# 5575273 (Eukaryotic peptide chain release factor subunit 1), Aedes aegypti [Q16P70]

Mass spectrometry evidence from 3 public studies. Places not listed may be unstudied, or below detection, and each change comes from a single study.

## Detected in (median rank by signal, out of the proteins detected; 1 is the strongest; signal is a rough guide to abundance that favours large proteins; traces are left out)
- midgut: rank 610 of 2900 (1 study)
- embryo (Aedes aegypti with Wolbachia pipientis): rank 460 of 1000 (1 study)
- Aag-2 cells: rank 710 of 1400 (1 study)
- testis (Aedes aegypti with Wolbachia pipientis): rank 940 of 2400 (1 study)